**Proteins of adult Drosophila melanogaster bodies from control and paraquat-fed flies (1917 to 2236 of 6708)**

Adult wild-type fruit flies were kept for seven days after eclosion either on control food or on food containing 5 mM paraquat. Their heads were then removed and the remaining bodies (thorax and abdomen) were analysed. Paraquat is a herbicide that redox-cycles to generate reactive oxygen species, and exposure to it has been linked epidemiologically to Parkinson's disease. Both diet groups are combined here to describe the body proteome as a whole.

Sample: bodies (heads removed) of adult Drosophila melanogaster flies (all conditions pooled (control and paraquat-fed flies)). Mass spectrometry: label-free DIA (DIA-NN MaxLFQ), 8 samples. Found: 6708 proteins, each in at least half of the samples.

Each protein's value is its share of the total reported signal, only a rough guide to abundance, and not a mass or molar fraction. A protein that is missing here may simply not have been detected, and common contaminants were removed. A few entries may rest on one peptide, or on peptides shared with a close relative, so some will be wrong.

1917. PMP34, Peroxisomal membrane protein 34, isoform A: 48 ppm
1918. Dmel\CG9281, ATP-binding cassette sub-family F member 2: 48 ppm
1919. Dmel\CG8199, 2-oxoisovalerate dehydrogenase subunit alpha: 48 ppm
1920. Dmel\CG11961, FXNA-like protease: 48 ppm
1921. Dek, Dek, isoform B: 48 ppm
1922. Arpc2, Actin-related protein 2/3 complex subunit 2: 48 ppm
1923. Dmel\CG1236, Glyoxylate reductase/hydroxypyruvate reductase: 48 ppm
1924. CG14481, Uncharacterized protein: 48 ppm
1925. CG15014, THUMP domain-containing protein 1 homolog: 48 ppm
1926. Dmel\CG7966, Methanethiol oxidase: 48 ppm
1927. Dmel\CG11400, GH01142p: 48 ppm
1928. Ufd1, Ubiquitin fusion degradation protein 1 homolog: 48 ppm
1929. Prx6005, Peroxiredoxin 6005: 48 ppm
1930. CG2200, Probable alpha-aspartyl dipeptidase: 48 ppm
1931. Gpdh3, Glycerol-3-phosphate dehydrogenase: 48 ppm
1932. frj, Membrane-bound acylglycerophosphatidylinositol O-acyltransferase frj: 48 ppm
1933. Irk2, Inwardly rectifying potassium channel 2, isoform D: 48 ppm
1934. La, La protein homolog: 48 ppm
1935. yuri, Yuri gagarin, isoform B: 48 ppm
1936. ps, RNA-binding protein Pasilla: 48 ppm
1937. Dmel\CG9360, RH17287p: 48 ppm
1938. Dmel\CG6972, Uncharacterized protein, isoform B: 48 ppm
1939. mRpL24, Large ribosomal subunit protein uL24m: 48 ppm
1940. mRpL22, Large ribosomal subunit protein uL22m: 48 ppm
1941. cl, Thioredoxin domain-containing protein 17: 47 ppm
1942. Hmt-1, Heavy metal tolerance factor 1: 47 ppm
1943. sgl, UDP-glucose 6-dehydrogenase: 47 ppm
1944. Prip, MIP17260p: 47 ppm
1945. Dmel\CG6484, GH21490p: 47 ppm
1946. Rcc1, Regulator of chromosome condensation: 47 ppm
1947. Aos1, Activator of SUMO 1: 47 ppm
1948. mRpS29, Small ribosomal subunit protein mS29: 47 ppm
1949. Oatp33Ea, Solute carrier organic anion transporter family member: 47 ppm
1950. Dmel\CG3987, GH09123p: 47 ppm
1951. Dmel\CG42376, GH09380p1: 47 ppm
1952. ARY, Aldehyde reductase Y, isoform D: 47 ppm
1953. eIF3k, Eukaryotic translation initiation factor 3 subunit K: 47 ppm
1954. Dera, 2-deoxy-D-ribose 5-phosphate aldolase: 47 ppm
1955. Dmel\CG42371, GH19557p: 47 ppm
1956. Cdc37, Hsp90 co-chaperone Cdc37: 47 ppm
1957. tn, Thin, isoform C: 47 ppm
1958. Dmel\CG5916, Growth hormone-regulated TBC protein 1: 47 ppm
1959. mRpL19, Large ribosomal subunit protein bL19m: 47 ppm
1960. Pdk, [Pyruvate dehydrogenase (acetyl-transferring)] kinase, mitochondrial: 47 ppm
1961. Sfp24Bc, Seminal fluid protein 24Bc: 47 ppm
1962. Acox57D-p, Acyl-coenzyme A oxidase: 47 ppm
1963. CG7601, Dehydrogenase/reductase SDR family protein 7-like: 47 ppm
1964. Coa7, Cytochrome c oxidase assembly factor 7 homolog: 47 ppm
1965. ras, Inosine-5'-monophosphate dehydrogenase: 47 ppm
1966. Jhbp12, Juvenile hormone binding protein 12: 47 ppm
1967. FarO, Fatty acyl-CoA reductase: 47 ppm
1968. Drip, Aquaporin: 46 ppm
1969. Rap2l, small monomeric GTPase: 46 ppm
1970. flw, Serine/threonine-protein phosphatase beta isoform: 46 ppm
1971. Rbcn-3A, Rabconnectin-3A: 46 ppm
1972. hdly, Hadley, isoform B: 46 ppm
1973. Nedd8, Ubiquitin-like protein NEDD8: 46 ppm
1974. Obp22a, Odorant binding protein b: 46 ppm
1975. anon-WO0140519.42, GH12158p: 46 ppm
1976. Mtp, Microsomal triacylglycerol transfer protein: 46 ppm
1977. cg1316, RE70333p: 46 ppm
1978. Dmel\CG5323, GEO08987p1: 46 ppm
1979. Syn, Synapsin: 46 ppm
1980. BcDNA:GM08588, RH23915p: 46 ppm
1981. pot, GH09980p: 46 ppm
1982. Dmel\CG16953, GH12359p: 46 ppm
1983. CG18473, Phosphotriesterase-related protein: 46 ppm
1984. tweek, Tweek, isoform J: 46 ppm
1985. Stim, Stromal interaction molecule homolog: 46 ppm
1986. NdufAF4, NADH dehydrogenase [ubiquinone] 1 alpha subcomplex assembly factor 4: 46 ppm
1987. Dmel\CG41561, Uncharacterized protein: 46 ppm
1988. NUCB1, Nucleobindin 1: 46 ppm
1989. Sec10, Exocyst complex component 5: 46 ppm
1990. Naa15-16, N(Alpha)-acetyltransferase 15/16, isoform A: 46 ppm
1991. Mal-A5, alpha-glucosidase: 46 ppm
1992. Mccc2, Probable methylcrotonoyl-CoA carboxylase beta chain, mitochondrial: 46 ppm
1993. ine, Sodium- and chloride-dependent GABA transporter ine: 46 ppm
1994. Spn88Ea, Serine protease inhibitor 88Ea: 46 ppm
1995. RabX4, Ras-related protein Rab-1: 46 ppm
1996. hebe, GH10642p: 46 ppm
1997. CG10727, Uncharacterized protein, isoform A: 46 ppm
1998. Dmel\CG15717, CG15717-PA: 46 ppm
1999. vlc, LD44824p: 46 ppm
2000. Dmel\CG6330, GH09623p: 45 ppm
2001. Fis1, Mitochondrial fission 1 protein: 45 ppm
2002. Dmel\CG43346, LD39232p2: 45 ppm
2003. EMC2A, ER membrane protein complex subunit 2: 45 ppm
2004. GlnRS, Probable glutamine--tRNA ligase: 45 ppm
2005. tnc, Tenectin isoform 1: 45 ppm
2006. udt, LD32918p: 45 ppm
2007. Dmel\CG9168, DUF229 domain containing protein: 45 ppm
2008. YME1L, ATP-dependent zinc metalloprotease YME1L: 45 ppm
2009. Snx6, Sorting nexin 6, isoform B: 45 ppm
2010. Tsp42Ei, Tetraspanin: 45 ppm
2011. ltl, FI03225p: 45 ppm
2012. Dmel\CG8586, Phenoloxidase-activating factor 2: 45 ppm
2013. Tom70, FI03495p: 45 ppm
2014. Src42A, Tyrosine-protein kinase Src42A: 45 ppm
2015. Pmi, Transmembrane protein 11 homolog, mitochondrial: 45 ppm
2016. Dmel\CG3702, LP05054p: 45 ppm
2017. Dmel\CG3534, Xylulose kinase: 45 ppm
2018. AAF47782, Uncharacterized protein, isoform E: 45 ppm
2019. Myo31DF, Unconventional myosin ID: 45 ppm
2020. alpha-PheRS, Phenylalanine--tRNA ligase alpha subunit: 45 ppm
2021. mRpS5, Mitochondrial ribosomal protein S5, isoform A: 45 ppm
2022. Fs(2)Ket, Importin subunit beta: 45 ppm
2023. LKRSDH, Lysine ketoglutarate reductase: 44 ppm
2024. p47, NSFL1 cofactor p47: 44 ppm
2025. SrpRalpha, Signal recognition particle receptor subunit alpha homolog: 44 ppm
2026. Dmel\CG7231, Uncharacterized protein, isoform E: 44 ppm
2027. Pcd, Pterin-4-alpha-carbinolamine dehydratase: 44 ppm
2028. T3dh, Probable hydroxyacid-oxoacid transhydrogenase, mitochondrial: 44 ppm
2029. Mec2, Mec2: 44 ppm
2030. PGS1, CDP-diacylglycerol--glycerol-3-phosphate 3-phosphatidyltransferase: 44 ppm
2031. mRpL38, Mitochondrial ribosomal protein L38: 44 ppm
2032. Sfp77F, GEO11793p1: 44 ppm
2033. BcDNA:GH22993, Elongation of very long chain fatty acids protein: 44 ppm
2034. CG13665, CHK domain-containing protein: 44 ppm
2035. GstE11, Glutathione S transferase E11, isoform A: 44 ppm
2036. Csp, DnaJ homolog subfamily C member 5 homolog: 44 ppm
2037. Ncc69, Sodium chloride cotransporter 69, isoform E: 44 ppm
2038. mEFTs, Elongation factor Ts, mitochondrial: 44 ppm
2039. Hrb98DE, Heterogeneous nuclear ribonucleoprotein A1: 44 ppm
2040. Frq1, Frequenin-1: 44 ppm
2041. Dmel\CG14355, GH11706p: 44 ppm
2042. Plap, Phospholipase A2 activator protein, isoform A: 44 ppm
2043. Timp, Tissue inhibitor of metalloproteinase: 44 ppm
2044. Mms19, MMS19 nucleotide excision repair protein: 44 ppm
2045. Elo68alpha, Elongation of very long chain fatty acids protein: 44 ppm
2046. ATP6AP2, ATPase H(+)-transporting accessory protein 2: 44 ppm
2047. Marf, Transmembrane GTPase Marf: 44 ppm
2048. Tsp42Ea, Tetraspanin: 43 ppm
2049. Dmel\CG17816, Nuclear protein MDM1: 43 ppm
2050. mtSSB, Single-stranded DNA-binding protein, mitochondrial: 43 ppm
2051. larp, La-related protein 1: 43 ppm
2052. kraken, Probable serine hydrolase: 43 ppm
2053. CG9798, Elongation of very long chain fatty acids protein: 43 ppm
2054. Capr, Caprin homolog: 43 ppm
2055. GstO2, Glutathione S transferase O2, isoform A: 43 ppm
2056. CT18701, Cubilin 2: 43 ppm
2057. SH3PX1, Sorting nexin: 43 ppm
2058. 128up, Guanylate binding protein 128up: 43 ppm
2059. Dmel\CG5787, LD23647p: 43 ppm
2060. Snx1, FI18122p1: 43 ppm
2061. alpha-Est10, Carboxylic ester hydrolase: 43 ppm
2062. ReepA, Receptor expression enhancing protein A, isoform I: 43 ppm
2063. Ubc6, Ubiquitin-conjugating enzyme E2-17 kDa: 43 ppm
2064. Dcr-2, Endoribonuclease Dcr-2: 43 ppm
2065. anon-WO0172774.24, UBX domain-containing protein 4: 43 ppm
2066. Dmel\CG32026, Probable isocitrate dehydrogenase [NAD] subunit alpha, mitochondrial: 43 ppm
2067. Dlic, Dynein light intermediate chain: 43 ppm
2068. Vha36-3, V-type proton ATPase subunit D 2: 43 ppm
2069. CG8858, Proteasome-associated protein ECM29 homolog: 43 ppm
2070. Dmel\CG10194, GH04973p: 43 ppm
2071. MAP1B, Methionine aminopeptidase: 43 ppm
2072. Ugt35B1, UDP-glucuronosyltransferase: 43 ppm
2073. bonsai, Small ribosomal subunit protein uS15m: 43 ppm
2074. Rsbp15, AT09290p: 43 ppm
2075. Herc4, HECT and RLD domain containing E3 ubiquitin ligase 4, isoform C: 43 ppm
2076. Dmel\CG4520, IP11229p: 43 ppm
2077. Sec22, Secretory 22, isoform B: 43 ppm
2078. Dmel\CG6567, palmitoyl-protein hydrolase: 43 ppm
2079. Dmel\CG5853, FI22810p1: 43 ppm
2080. EMC10, ER membrane protein complex subunit 10: 43 ppm
2081. AIMP2, Probable aminoacyl tRNA synthase complex-interacting multifunctional protein 2: 43 ppm
2082. mRpL39, Large ribosomal subunit protein mL39: 43 ppm
2083. plh, IP08061p: 43 ppm
2084. Tsp42Eb, Tetraspanin: 42 ppm
2085. Gga, Golgi-localized, gamma-adaptin ear containing, ARF binding protein: 42 ppm
2086. Dmel\CG4554, DRIM domain-containing protein: 42 ppm
2087. Yif1, Yip1d-interacting factor 1, isoform C: 42 ppm
2088. bur, Glutamine amidotransferase: 42 ppm
2089. Dmel\CG11608, Lipase: 42 ppm
2090. Tsp42Eg, Tetraspanin: 42 ppm
2091. pyd3, Beta-alanine synthase: 42 ppm
2092. pll, Serine/threonine-protein kinase pelle: 42 ppm
2093. Rel, Nuclear factor NF-kappa-B p110 subunit: 42 ppm
2094. Synj, Phosphoinositide 5-phosphatase: 42 ppm
2095. MetRS-m, Methionine--tRNA ligase, mitochondrial: 42 ppm
2096. Dmel\CG31087, Uncharacterized protein, isoform A: 42 ppm
2097. Dmel\CG5381, Uncharacterized protein, isoform A: 42 ppm
2098. Dmel\CG5611, IP11341p: 42 ppm
2099. CG9112, Reticulocalbin-3: 42 ppm
2100. ref(2)P, Protein ref(2)P: 42 ppm
2101. Theg, CG6332 protein: 42 ppm
2102. mRpS16, Small ribosomal subunit protein bS16m: 42 ppm
2103. Dmel\CG10041, FI16631p1: 42 ppm
2104. pain, Transient receptor potential cation channel protein painless: 42 ppm
2105. Dmel\CG1701, Uncharacterized protein, isoform B: 42 ppm
2106. TTLL4B, Tubulin tyrosine ligase-like 4B, isoform B: 42 ppm
2107. Dmel\CG3581, AT12577p: 42 ppm
2108. Rab35, LD21953p: 42 ppm
2109. Targ2, GH17661p: 42 ppm
2110. Ufm1, Ubiquitin-fold modifier 1: 41 ppm
2111. nop5, Nucleolar protein 58: 41 ppm
2112. CG5721, Armadillo repeat-containing protein 6 homolog: 41 ppm
2113. eIF5B, Eukaryotic translation initiation factor 5B: 41 ppm
2114. Adk1, Adenosine kinase: 41 ppm
2115. Oat, Ornithine aminotransferase, mitochondrial: 41 ppm
2116. TpnC47D, Troponin C, isoform 2: 41 ppm
2117. Esyt2, Extended synaptotagmin-like protein 2, isoform C: 41 ppm
2118. Dmel\CG10132, GH25853p: 41 ppm
2119. CG33091, Uncharacterized protein, isoform A: 41 ppm
2120. Cyt-c1L, Cytochrome c1, heme protein, mitochondrial: 41 ppm
2121. CkIIalpha, Casein kinase II subunit alpha: 41 ppm
2122. Sec16, Secretory 16, isoform I: 41 ppm
2123. Dmel\CG12065, Uncharacterized protein, isoform G: 41 ppm
2124. l(2)tid, DnaJ homolog l(2)tid, mitochondrial: 41 ppm
2125. Nph, GEO09167p1: 41 ppm
2126. Sep15, CG7484 protein: 41 ppm
2127. sturkopf, Lipid droplet-associated hydrolase: 41 ppm
2128. Dmel\CG30122, Uncharacterized protein, isoform C: 41 ppm
2129. MCU, Calcium uniporter protein, mitochondrial: 41 ppm
2130. Dmel\CG4829, Uncharacterized protein, isoform B: 41 ppm
2131. Dmel\CG16772, FI17342p1: 41 ppm
2132. CC4, LD36501p: 41 ppm
2133. Dmel\CG5126, LD42035p: 41 ppm
2134. Ppi1, GH12664p: 41 ppm
2135. ZnT49B, Solute carrier family 30 member 9: 40 ppm
2136. Klp10A, Kinesin-like protein Klp10A: 40 ppm
2137. Dmel\CG9372, Phenoloxidase-activating factor 2: 40 ppm
2138. Arpc1, Actin-related protein 2/3 complex subunit: 40 ppm
2139. Pu, GTP cyclohydrolase 1: 40 ppm
2140. mcw, SD01558p: 40 ppm
2141. NaPi-T, Na[+]-dependent inorganic phosphate cotransporter, isoform A: 40 ppm
2142. nahoda, GH04942p: 40 ppm
2143. LD24471, LD24471p: 40 ppm
2144. GLS, Glutaminase: 40 ppm
2145. ValRS-m, Valyl-tRNA synthetase: 40 ppm
2146. Nrd1, FI23714p1: 40 ppm
2147. Ccs, Superoxide dismutase: 40 ppm
2148. Cpr51A, Cuticular protein 51A: 40 ppm
2149. Dmel\CG44574, Uncharacterized protein: 40 ppm
2150. Ptcd3, Small ribosomal subunit protein mS39: 40 ppm
2151. Dmel\CG17224, FI09636p: 40 ppm
2152. Spn28B, Serpin 28B, isoform A: 40 ppm
2153. Pld, Phospholipase: 40 ppm
2154. Sec24AB, Secretory 24AB, isoform A: 40 ppm
2155. CanB2, Calcineurin subunit B type 2: 40 ppm
2156. jdp, J domain-containing protein: 40 ppm
2157. CG8635, Zinc finger CCCH domain-containing protein 15 homolog: 40 ppm
2158. CtBP, C-terminal-binding protein: 40 ppm
2159. mRpS9, Mitochondrial ribosomal protein S9: 40 ppm
2160. r, Multifunctional protein r: 40 ppm
2161. srp, Box A-binding factor: 40 ppm
2162. hzg, Phosphatase Herzog: 40 ppm
2163. beg, Probable malonyl-CoA-acyl carrier protein transacylase, mitochondrial: 40 ppm
2164. Cpr76Bd, Cuticular protein 76Bd, isoform C: 40 ppm
2165. tau, Microtubule-associated protein: 40 ppm
2166. mRpL37, Large ribosomal subunit protein mL37: 40 ppm
2167. Dmel\CG8003, LD35289p: 40 ppm
2168. rept, RuvB-like helicase 2: 40 ppm
2169. Dmel\CG1824, Mitochondrial potassium channel ATP-binding subunit: 39 ppm
2170. meigo, Solute carrier family 35 member B1 homolog: 39 ppm
2171. Lpin, Phosphatidate phosphatase: 39 ppm
2172. gammaSnap1, Gamma-soluble NSF attachment protein: 39 ppm
2173. Mul1, Mitochondrial E3 ubiquitin protein ligase 1: 39 ppm
2174. papi, Tudor and KH domain-containing protein homolog: 39 ppm
2175. Dmel\CG3226, Calcyclin-binding protein: 39 ppm
2176. Gtpbp2, SD03629p: 39 ppm
2177. Lfg, AT21555p: 39 ppm
2178. Dmel\CG8665, 10-formyltetrahydrofolate dehydrogenase: 39 ppm
2179. CG8654-RA, GH28654p: 39 ppm
2180. Ace, Acetylcholinesterase: 39 ppm
2181. Dmel\CG6983, Adipose-secreted signaling protein: 39 ppm
2182. Rsph4a, GH13165p: 39 ppm
2183. mRpL2, Mitochondrial ribosomal protein L2: 39 ppm
2184. cass, Apoptosis inhibitor 5 homolog: 39 ppm
2185. stnB, Protein stoned-B: 39 ppm
2186. deltaTry/gammaTry/CG30031, Trypsin delta: 39 ppm
2187. anon-EST:Posey66, Uncharacterized protein, isoform B: 39 ppm
2188. Alp1, Alkaline phosphatase: 39 ppm
2189. mRpS26, Small ribosomal subunit protein mS26: 39 ppm
2190. Dmel\CG34129, Male accessory gland protein: 39 ppm
2191. Dmel\CG2680, RE47284p: 39 ppm
2192. HnRNP-K, Heterogeneous nuclear ribonucleoprotein K, isoform C: 39 ppm
2193. Dmel\CG8613, RE10908p: 39 ppm
2194. Gasp, Gasp, isoform A: 39 ppm
2195. Syb, Synaptobrevin: 39 ppm
2196. Vps26, Vacuolar protein sorting-associated protein 26: 39 ppm
2197. Dmel\CG10353, Anoctamin: 39 ppm
2198. Surf1, SURF1-like protein: 39 ppm
2199. Cpr49Ah, Cuticular protein 49Ah: 38 ppm
2200. Sip1, GH04176p: 38 ppm
2201. Dmel\CG1136, GH27759p: 38 ppm
2202. GstD3, Inactive glutathione S-transferase D3: 38 ppm
2203. Dmel\CG4335, Epsilon-trimethyllysine 2-oxoglutarate dioxygenase: 38 ppm
2204. Cul5, Cullin 5: 38 ppm
2205. Dmel\CG14120, DNA/RNA non-specific endonuclease domain-containing protein: 38 ppm
2206. Rint1, RINT1-like protein: 38 ppm
2207. Dmel\CG5989, GH26459p: 38 ppm
2208. Dmel\CG5828, 4'-phosphopantetheine phosphatase: 38 ppm
2209. Dmel\CG17109, N-acyl-aliphatic-L-amino acid amidohydrolase: 38 ppm
2210. CG14762-RA, MIP14966p: 38 ppm
2211. Dlc90F, Dynein light chain Tctex-type: 38 ppm
2212. Mulk, Acylglycerol kinase, mitochondrial: 38 ppm
2213. strat, Guanine nucleotide exchange factor MSS4 homolog: 38 ppm
2214. drk, Growth factor receptor-bound protein 2: 38 ppm
2215. mRpS10, Small ribosomal subunit protein uS10m: 38 ppm
2216. Dmel\CG6409, GH07049p: 38 ppm
2217. Cchl, Holocytochrome c-type synthase: 38 ppm
2218. Pkc98E, Protein kinase C: 38 ppm
2219. RpL22-like, Large ribosomal subunit protein eL22: 38 ppm
2220. AGO1, Argonaute-1, isoform A: 38 ppm
2221. Tektin-A, Tektin: 38 ppm
2222. Dmel\CG5577, GH10306p: 38 ppm
2223. Gint3, GDI interacting protein 3, isoform B: 38 ppm
2224. Dmel\CG8132, omega-amidase: 38 ppm
2225. EMC8-9, ER membrane protein complex subunit 8/9 homolog: 38 ppm
2226. Sbds, Ribosome maturation protein SBDS: 38 ppm
2227. SrpRbeta, Signal recognition particle receptor subunit beta: 38 ppm
2228. Rab18, GH11193p: 38 ppm
2229. Tsp66E, Tetraspanin: 38 ppm
2230. Cse1, Exportin-2: 38 ppm
2231. CG5134, Uncharacterized protein, isoform A: 38 ppm
2232. Faa, Fumarylacetoacetase: 38 ppm
2233. HmgZ, High mobility group protein Z: 38 ppm
2234. Arpc4, Actin-related protein 2/3 complex subunit 4: 38 ppm
2235. jef, Jet fuel, isoform A: 38 ppm
2236. Pfdn6, Probable prefoldin subunit 6: 37 ppm